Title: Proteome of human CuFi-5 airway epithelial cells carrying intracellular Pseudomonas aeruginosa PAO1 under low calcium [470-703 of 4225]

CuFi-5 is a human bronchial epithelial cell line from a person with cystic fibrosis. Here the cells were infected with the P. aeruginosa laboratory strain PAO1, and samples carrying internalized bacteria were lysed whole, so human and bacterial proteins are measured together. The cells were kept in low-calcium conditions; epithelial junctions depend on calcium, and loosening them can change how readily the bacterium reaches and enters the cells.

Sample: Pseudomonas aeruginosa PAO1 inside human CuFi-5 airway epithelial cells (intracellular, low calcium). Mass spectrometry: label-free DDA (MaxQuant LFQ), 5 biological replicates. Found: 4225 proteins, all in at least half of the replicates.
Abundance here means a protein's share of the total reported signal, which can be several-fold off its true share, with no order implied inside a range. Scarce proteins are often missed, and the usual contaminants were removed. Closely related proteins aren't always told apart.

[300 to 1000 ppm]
ARF1/ARF3 (ADP-ribosylation factor 1) [P84077] from Homo sapiens
ATP5F1D (ATP synthase F(1) complex subunit delta, mitochondrial) [P30049] from Homo sapiens
bamE (Outer membrane protein assembly factor BamE) [O68562] from Pseudomonas aeruginosa
CALU (Calumenin) [O43852] from Homo sapiens
ccoP1 (Cbb3-type cytochrome c oxidase subunit) [Q9I3G5] from Pseudomonas aeruginosa
clpX (ATP-dependent Clp protease ATP-binding subunit ClpX) [Q9I2U0] from Pseudomonas aeruginosa
cycB (Cytochrome c5) [Q9HTQ4] from Pseudomonas aeruginosa
DHX9 (ATP-dependent RNA helicase A) [Q08211] from Homo sapiens
dnaJ (Chaperone protein DnaJ) [Q9HV44] from Pseudomonas aeruginosa
edd (Phosphogluconate dehydratase) [P31961] from Pseudomonas aeruginosa
ettA (Energy-dependent translational throttle protein EttA) [Q9HVJ1] from Pseudomonas aeruginosa
fimV (Motility hub protein FimV) [Q9HZA6] from Pseudomonas aeruginosa
glmM (Phosphoglucosamine mutase) [Q9HV50] from Pseudomonas aeruginosa
glyS (Glycine--tRNA ligase beta subunit) [Q9I7B8] from Pseudomonas aeruginosa
GSTP1 (Glutathione S-transferase P) [P09211] from Homo sapiens
hflK (Protein HflK) [Q9HUM2] from Pseudomonas aeruginosa
HM13 (Signal peptide peptidase) [Q8TCT9] from Homo sapiens
HNRNPR (Heterogeneous nuclear ribonucleoprotein R) [O43390] from Homo sapiens
ilvI (Acetolactate synthase) [Q9HVA0] from Pseudomonas aeruginosa
katA (Catalase A) [O52762] from Pseudomonas aeruginosa
KHDRBS1 (KH domain-containing, RNA-binding, signal transduction-associated protein 1) [Q07666] from Homo sapiens
LAMP2 (Lysosome-associated membrane glycoprotein 2) [P13473] from Homo sapiens
lldD (L-lactate dehydrogenase) [Q9HV37] from Pseudomonas aeruginosa
lptH (Lipopolysaccharide export system protein LptH) [Q9HVV7] from Pseudomonas aeruginosa
nuoG (NADH-quinone oxidoreductase subunit G) [Q9I0J6] from Pseudomonas aeruginosa
OSTC (Oligosaccharyltransferase complex subunit OSTC) [Q9NRP0] from Homo sapiens
PA1011 (Outer membrane protein assembly factor BamC) [Q9I4W2] from Pseudomonas aeruginosa
PA1746 (Macro domain-containing protein) [Q9I2Z1] from Pseudomonas aeruginosa
PA3801 (Ancillary SecYEG translocon subunit) [Q9HXJ6] from Pseudomonas aeruginosa
pgk (Phosphoglycerate kinase) [Q9I5Y4] from Pseudomonas aeruginosa
pilJ (Protein PilJ) [P42257] from Pseudomonas aeruginosa
ppiD (Periplasmic chaperone PpiD) [Q9I2T8] from Pseudomonas aeruginosa
PRDX1 (Peroxiredoxin-1) [Q06830] from Homo sapiens
pyrH (Uridylate kinase) [O82852] from Pseudomonas aeruginosa
RALY (RNA-binding protein Raly) [Q9UKM9] from Homo sapiens
RHOA (Transforming protein RhoA) [P61586] from Homo sapiens
RPL23A (Large ribosomal subunit protein uL23) [P62750] from Homo sapiens
RPL24 (Large ribosomal subunit protein eL24) [P83731] from Homo sapiens
RPL28 (Large ribosomal subunit protein eL28) [H0YLP6] from Homo sapiens
RPL3 (Large ribosomal subunit protein uL3) [P39023] from Homo sapiens
RPL31 (Large ribosomal subunit protein eL31) [P62899] from Homo sapiens
RPL9 (Large ribosomal subunit protein uL6) [P32969] from Homo sapiens
RPS18 (Small ribosomal subunit protein uS13) [P62269] from Homo sapiens
RPS6 (Small ribosomal subunit protein eS6) [P62753] from Homo sapiens
RPS8 (Small ribosomal subunit protein eS8) [P62241] from Homo sapiens
secA (Protein translocase subunit SecA) [Q9LCT3] from Pseudomonas aeruginosa
secD (Protein translocase subunit SecD) [Q9HXI1] from Pseudomonas aeruginosa
SND1 (Staphylococcal nuclease domain-containing protein 1) [Q7KZF4] from Homo sapiens
SNRPE (Small nuclear ribonucleoprotein E) [P62304] from Homo sapiens
SRSF7 (Serine/arginine-rich splicing factor 7) [Q16629] from Homo sapiens
tolQ (Tol-Pal system protein TolQ) [P50598] from Pseudomonas aeruginosa
TPM3 (Tropomyosin 3) [A0A087WWU8] from Homo sapiens
TXN (Thioredoxin) [P10599] from Homo sapiens
TXNDC5 (Thioredoxin domain-containing protein 5) [Q8NBS9] from Homo sapiens
valS (Valine--tRNA ligase) [Q9HXH0] from Pseudomonas aeruginosa
VAPA (Vesicle-associated membrane protein-associated protein A) [Q9P0L0] from Homo sapiens

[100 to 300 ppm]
ACTN1 (Alpha-actinin-1) [P12814] from Homo sapiens
AHCY (Adenosylhomocysteinase) [P23526] from Homo sapiens
alaS (Alanine--tRNA ligase) [Q9I553] from Pseudomonas aeruginosa
ALDH1A1 (Aldehyde dehydrogenase 1A1) [P00352] from Homo sapiens
algP (Transcriptional regulatory protein AlgP) [P15276] from Pseudomonas aeruginosa
aotJ (L-arginine-binding protein) [G3XD47] from Pseudomonas aeruginosa
APMAP (Adipocyte plasma membrane-associated protein) [Q9HDC9] from Homo sapiens
argB (Acetylglutamate kinase) [Q9HTN2] from Pseudomonas aeruginosa
argS (Arginine--tRNA ligase) [Q9HUC8] from Pseudomonas aeruginosa
asd (Aspartate-semialdehyde dehydrogenase) [Q51344] from Pseudomonas aeruginosa
aspA (Aspartate ammonia-lyase) [Q9HTD7] from Pseudomonas aeruginosa
ATP5F1C (ATP synthase F(1) complex subunit gamma, mitochondrial) [P36542] from Homo sapiens
ATP5MK (ATP synthase F(0) complex subunit k, mitochondrial) [Q96IX5] from Homo sapiens
ATP5PB (ATP synthase peripheral stalk subunit b, mitochondrial) [P24539] from Homo sapiens
ATP5PD (ATP synthase peripheral stalk subunit d, mitochondrial) [O75947] from Homo sapiens
bamD (Outer membrane protein assembly factor BamD) [P33641] from Pseudomonas aeruginosa
BASP1 (Brain acid soluble protein 1) [P80723] from Homo sapiens
betB (NAD/NADP-dependent betaine aldehyde dehydrogenase) [Q9HTJ1] from Pseudomonas aeruginosa
CAVIN2 (Caveolae-associated protein 2) [O95810] from Homo sapiens
ccoN1 (cytochrome-c oxidase) [Q9I3G3] from Pseudomonas aeruginosa
CDC42 (Cell division control protein 42 homolog) [P60953] from Homo sapiens
CKMT1A (Creatine kinase U-type, mitochondrial) [P12532] from Homo sapiens
CLIC1 (Chloride intracellular channel protein 1) [O00299] from Homo sapiens
clpB (Chaperone protein ClpB) [Q9HVN5] from Pseudomonas aeruginosa
CLPP (ATP-dependent Clp protease proteolytic subunit, mitochondrial) [Q16740] from Homo sapiens
COX5B (Cytochrome c oxidase subunit 5B, mitochondrial) [P10606] from Homo sapiens
CTSC (Dipeptidyl peptidase 1) [P53634] from Homo sapiens
CYB5R3 (NADH-cytochrome b5 reductase 3) [P00387] from Homo sapiens
cysB (Transcriptional regulator CysB) [G3XCU6] from Pseudomonas aeruginosa
cysD (Sulfate adenylyltransferase subunit 2) [O50273] from Pseudomonas aeruginosa
DDX21 (Nucleolar RNA helicase 2) [Q9NR30] from Homo sapiens
DHCR24 (Delta(24)-sterol reductase) [Q15392] from Homo sapiens
DHCR7 (7-dehydrocholesterol reductase) [Q9UBM7] from Homo sapiens
dsbA (Thiol:disulfide interchange protein DsbA) [P0C2B2] from Pseudomonas aeruginosa
EEF1A2 (Elongation factor 1-alpha 2) [Q05639] from Homo sapiens
EEF1G (Elongation factor 1-gamma) [P26641] from Homo sapiens
EEF2 (Elongation factor 2) [P13639] from Homo sapiens
EIF4A1 (Eukaryotic initiation factor 4A-I) [P60842] from Homo sapiens
EIF4A3 (Eukaryotic initiation factor 4A-III) [P38919] from Homo sapiens
ERO1A (ERO1-like protein alpha) [Q96HE7] from Homo sapiens
ERP44 (Endoplasmic reticulum resident protein 44) [Q9BS26] from Homo sapiens
exaC (NAD+ dependent aldehyde dehydrogenase ExaC) [Q9I2C4] from Pseudomonas aeruginosa
fabY (Beta-ketoacyl-[acyl-carrier-protein] synthase FabY) [Q9HU15] from Pseudomonas aeruginosa
fadA (3-ketoacyl-CoA thiolase) [Q9HZJ3] from Pseudomonas aeruginosa
fadB (Fatty acid oxidation complex subunit alpha) [Q9HZJ2] from Pseudomonas aeruginosa
FBL (rRNA 2'-O-methyltransferase fibrillarin) [P22087] from Homo sapiens
fbp (Fructose-1,6-bisphosphatase class 1) [Q9HU73] from Pseudomonas aeruginosa
fklB (Peptidyl-prolyl cis-trans isomerase) [Q9HVL2] from Pseudomonas aeruginosa
FLNA (Filamin-A) [P21333] from Homo sapiens
FUS (RNA-binding protein FUS) [P35637] from Homo sapiens
galU (UTP--glucose-1-phosphate uridylyltransferase) [Q9I291] from Pseudomonas aeruginosa
gap (Glyceraldehyde-3-phosphate dehydrogenase) [P27726] from Pseudomonas aeruginosa
gatB (Aspartyl/glutamyl-tRNA(Asn/Gln) amidotransferase subunit B) [Q9HVT7] from Pseudomonas aeruginosa
gcvH2 (Glycine cleavage system H protein 2) [Q9HTX6] from Pseudomonas aeruginosa
glcB (Malate synthase G) [Q9I636] from Pseudomonas aeruginosa
glmU (Bifunctional protein GlmU) [Q9HT22] from Pseudomonas aeruginosa
glnA (Glutamine synthetase) [Q9HU65] from Pseudomonas aeruginosa
glnK (Nitrogen regulatory protein P-II 2) [Q9HTR6] from Pseudomonas aeruginosa
glnS (Glutamine--tRNA ligase) [Q9I2U8] from Pseudomonas aeruginosa
gltX (Glutamate--tRNA ligase) [Q9XCL6] from Pseudomonas aeruginosa
glyQ (Glycine--tRNA ligase alpha subunit) [Q9I7B7] from Pseudomonas aeruginosa
gpmI (2,3-bisphosphoglycerate-independent phosphoglycerate mutase) [Q9HU53] from Pseudomonas aeruginosa
grpE (Protein GrpE) [Q9HV42] from Pseudomonas aeruginosa
gyrB (DNA gyrase subunit B) [Q9I7C2] from Pseudomonas aeruginosa
H2AC1/H2AX (Histone H2A type 1-A) [Q96QV6] from Homo sapiens
hisS (Histidine--tRNA ligase) [Q9HXJ5] from Pseudomonas aeruginosa
HLA-A (HLA class I histocompatibility antigen, A alpha chain) [P04439] from Homo sapiens
HMGB3 (High mobility group protein B3) [O15347] from Homo sapiens
HNRNPA0 (Heterogeneous nuclear ribonucleoprotein A0) [Q13151] from Homo sapiens
IFI16 (Gamma-interferon-inducible protein 16) [Q16666] from Homo sapiens
IKBIP (Inhibitor of nuclear factor kappa-B kinase-interacting protein) [Q70UQ0] from Homo sapiens
ileS (Isoleucine--tRNA ligase) [Q9HVM4] from Pseudomonas aeruginosa
ILF2 (Interleukin enhancer-binding factor 2) [Q12905] from Homo sapiens
ILF3 (Interleukin enhancer-binding factor 3) [Q12906] from Homo sapiens
iscU (Iron-sulfur cluster assembly scaffold protein IscU) [Q9HXI9] from Pseudomonas aeruginosa
ITGB6 (Integrin beta-6) [P18564] from Homo sapiens
lepA (Elongation factor 4) [Q9I5G8] from Pseudomonas aeruginosa
leuS (Leucine--tRNA ligase) [Q9HX33] from Pseudomonas aeruginosa
lptD (LPS-assembly protein LptD) [Q9I5U2] from Pseudomonas aeruginosa
lpxC (UDP-3-O-acyl-N-acetylglucosamine deacetylase) [P47205] from Pseudomonas aeruginosa
MARCKS (Myristoylated alanine-rich C-kinase substrate) [P29966] from Homo sapiens
metG (Methionine--tRNA ligase) [Q9HYC7] from Pseudomonas aeruginosa
mqo1 (Probable malate:quinone oxidoreductase 1) [Q9HYF4] from Pseudomonas aeruginosa
mucD (Probable periplasmic serine endoprotease DegP-like) [G3XD20] from Pseudomonas aeruginosa
nadE (NH(3)-dependent NAD(+) synthetase) [Q9HUP3] from Pseudomonas aeruginosa
OAT (Ornithine aminotransferase, mitochondrial) [P04181] from Homo sapiens
OCIAD2 (OCIA domain-containing protein 2) [Q56VL3] from Homo sapiens
opr86 (Outer membrane protein assembly factor BamA) [Q9HXY4] from Pseudomonas aeruginosa
PA0507 (3-methylmercaptopropionyl-CoA dehydrogenase) [Q9I611] from Pseudomonas aeruginosa
PA1127 (Probable oxidoreductase) [Q9I4K8] from Pseudomonas aeruginosa
PA1339 (Amino acid ABC transporter ATP binding protein) [Q9I405] from Pseudomonas aeruginosa
PA1464 (Probable purine-binding chemotaxis protein) [G3XD72] from Pseudomonas aeruginosa
PA1767 (Inactive transglutaminase fused to 7 transmembrane helices) [Q9I2X2] from Pseudomonas aeruginosa
PA1807 (ABC-type dipeptide transporter) [Q9I2T7] from Pseudomonas aeruginosa
PA2953 (Electron transfer flavoprotein-ubiquinone oxidoreductase) [Q9HZP5] from Pseudomonas aeruginosa
PA3286 (Beta-ketodecanoyl-[acyl-carrier-protein] synthase) [Q9HYV7] from Pseudomonas aeruginosa
PA3450 (Probable antioxidant protein) [Q9HYF6] from Pseudomonas aeruginosa
PA3641 (Probable amino acid permease) [Q9HXZ0] from Pseudomonas aeruginosa
PA3716 (WG repeat-containing protein) [Q9HXS5] from Pseudomonas aeruginosa
PA3931 (Methionine ABC transporter substrate-binding protein) [Q9HX85] from Pseudomonas aeruginosa
PA4430 (Cytochrome b) [Q9HVY5] from Pseudomonas aeruginosa
PA4453 (Toluene tolerance protein) [Q9HVW4] from Pseudomonas aeruginosa
PA4632 (Peptidase M48 domain-containing protein) [Q9HVF9] from Pseudomonas aeruginosa
PA4701 (Aminoglycoside phosphotransferase domain-containing protein) [Q9HV96] from Pseudomonas aeruginosa
PA4907 (Probable short-chain dehydrogenase) [Q9HUQ6] from Pseudomonas aeruginosa
PA5076 (Probable binding protein component of ABC transporter) [Q9HUA7] from Pseudomonas aeruginosa
PA5245 (Glyoxalase) [Q9HTU9] from Pseudomonas aeruginosa
PA5445 (Probable coenzyme A transferase) [Q9HTC2] from Pseudomonas aeruginosa
PCBP1 (Poly(rC)-binding protein 1) [Q15365] from Homo sapiens
PCBP2 (Poly(rC)-binding protein 2) [Q15366] from Homo sapiens
PGRMC1 (Membrane-associated progesterone receptor component 1) [O00264] from Homo sapiens
phaF (Polyhydroxyalkanoate synthesis protein PhaF) [Q9HUC3] from Pseudomonas aeruginosa
pheS (Phenylalanine--tRNA ligase alpha subunit) [Q9I0A3] from Pseudomonas aeruginosa
pilH (Protein PilH) [P43501] from Pseudomonas aeruginosa
pilO (Type IV pilus inner membrane component PilO) [G3XD51] from Pseudomonas aeruginosa
pilP (Type IV pilus inner membrane component PilP) [G3XCX7] from Pseudomonas aeruginosa
ppk2 (GDP-polyphosphate phosphotransferase) [Q9I6Z1] from Pseudomonas aeruginosa
PRDX5 (Peroxiredoxin-5, mitochondrial) [P30044] from Homo sapiens
proA (Gamma-glutamyl phosphate reductase) [Q9HX20] from Pseudomonas aeruginosa
PTBP1 (Polypyrimidine tract-binding protein 1) [P26599] from Homo sapiens
PTCD1 (Pentatricopeptide repeat-containing protein 1, mitochondrial) [O75127] from Homo sapiens
purB (Adenylosuccinate lyase) [Q9I0K9] from Pseudomonas aeruginosa
purD (Phosphoribosylamine--glycine ligase) [Q9HUV8] from Pseudomonas aeruginosa
purF (Amidophosphoribosyltransferase) [Q51342] from Pseudomonas aeruginosa
purH (Bifunctional purine biosynthesis protein PurH) [Q9HUV9] from Pseudomonas aeruginosa
purL (Phosphoribosylformylglycinamidine synthase) [Q9HXN2] from Pseudomonas aeruginosa
purU1 (Formyltetrahydrofolate deformylase) [Q9HW87] from Pseudomonas aeruginosa
RAB5C (Ras-related protein Rab-5C) [P51148] from Homo sapiens
RPL10A (Large ribosomal subunit protein uL1) [P62906] from Homo sapiens
RPL13A/RPL13AP3 (Large ribosomal subunit protein uL13) [P40429] from Homo sapiens
RPL15 (Large ribosomal subunit protein eL15) [P61313] from Homo sapiens
RPL17 (Large ribosomal subunit protein uL22) [P18621] from Homo sapiens
RPL18A (Large ribosomal subunit protein eL20) [Q02543] from Homo sapiens
RPL26/RPL26L1 (Large ribosomal subunit protein uL24) [P61254] from Homo sapiens
RPL35 (Large ribosomal subunit protein uL29) [P42766] from Homo sapiens
RPL35A (Large ribosomal subunit protein eL33) [P18077] from Homo sapiens
RPLP2 (Large ribosomal subunit protein P2) [P05387] from Homo sapiens
RPS13 (Small ribosomal subunit protein uS15) [P62277] from Homo sapiens
RPS23 (Small ribosomal subunit protein uS12) [P62266] from Homo sapiens
RPS25 (Small ribosomal subunit protein eS25) [P62851] from Homo sapiens
RPS26 (Small ribosomal subunit protein eS26) [P62854] from Homo sapiens
RPS5 (Small ribosomal subunit protein uS7) [P46782] from Homo sapiens
RPS9 (Small ribosomal subunit protein uS4) [P46781] from Homo sapiens
RSL1D1 (Ribosomal L1 domain-containing protein 1) [O76021] from Homo sapiens
S100A16 (Protein S100-A16) [Q96FQ6] from Homo sapiens
sdhC (Succinate dehydrogenase cytochrome b556 subunit) [Q9I3D7] from Pseudomonas aeruginosa
secB (Protein-export protein SecB) [Q9HU56] from Pseudomonas aeruginosa
secF (Protein translocase subunit SecF) [Q9HXI2] from Pseudomonas aeruginosa
serS (Serine--tRNA ligase) [Q9I0M6] from Pseudomonas aeruginosa
SFXN1 (Sideroflexin-1) [Q9H9B4] from Homo sapiens
SHMT2 (Serine hydroxymethyltransferase, mitochondrial) [P34897] from Homo sapiens
SNRPD1 (Small nuclear ribonucleoprotein Sm D1) [P62314] from Homo sapiens
SNRPD3 (Small nuclear ribonucleoprotein Sm D3) [P62318] from Homo sapiens
SNU13 (NHP2-like protein 1) [P55769] from Homo sapiens
spuD (Putrescine-binding periplasmic protein SpuD) [Q9I6J1] from Pseudomonas aeruginosa
SSR1 (Translocon-associated protein subunit alpha) [P43307] from Homo sapiens
SSR4 (Translocon-associated protein subunit delta) [P51571] from Homo sapiens
sthA (Soluble pyridine nucleotide transhydrogenase) [P57112] from Pseudomonas aeruginosa
suhB (Nus factor SuhB) [Q9HXI4] from Pseudomonas aeruginosa
surA (Chaperone SurA) [Q9I5U3] from Pseudomonas aeruginosa
TCP1 (T-complex protein 1 subunit alpha) [P17987] from Homo sapiens
thrC (Threonine synthase) [P29363] from Pseudomonas aeruginosa
thrS (Threonine--tRNA ligase) [Q9I099] from Pseudomonas aeruginosa
TKT (Transketolase) [P29401] from Homo sapiens
TMED2 (Transmembrane emp24 domain-containing protein 2) [Q15363] from Homo sapiens
TMEM33 (Transmembrane protein 33) [P57088] from Homo sapiens
TOP1 (DNA topoisomerase 1) [P11387] from Homo sapiens
trpB (Tryptophan synthase beta chain) [P07345] from Pseudomonas aeruginosa
trxB1 (Thioredoxin reductase) [Q9I0M2] from Pseudomonas aeruginosa
tyrS2 (Tyrosine--tRNA ligase 2) [Q9I5Q3] from Pseudomonas aeruginosa
U2AF2 (Splicing factor U2AF 65 kDa subunit) [P26368] from Homo sapiens
UQCRC1 (Cytochrome b-c1 complex subunit 1, mitochondrial) [P31930] from Homo sapiens
UQCRC2 (Cytochrome b-c1 complex subunit 2, mitochondrial) [P22695] from Homo sapiens
VCP (Transitional endoplasmic reticulum ATPase) [P55072] from Homo sapiens
VDAC3 (Non-selective voltage-gated ion channel VDAC3) [Q9Y277] from Homo sapiens
wbpI (UDP-2,3-diacetamido-2,3-dideoxy-D-glucuronate 2-epimerase) [G3XD61] from Pseudomonas aeruginosa
YBX1 (Y-box-binding protein 1) [P67809] from Homo sapiens
YWHAQ (14-3-3 protein theta) [P27348] from Homo sapiens